**Glycine max LOC100777553 – mitochondrial processing peptidase**

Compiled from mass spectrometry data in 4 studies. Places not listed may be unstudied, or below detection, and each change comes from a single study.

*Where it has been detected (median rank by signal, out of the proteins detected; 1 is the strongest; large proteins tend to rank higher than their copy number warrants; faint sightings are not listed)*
- root  rank 220 of 5500 (1 study)
- radicle  rank 260 of 3100 (1 study)
- alternative protein food  rank 540 of 4300 (1 study)
- leaf  rank 2500 of 7200 (1 study)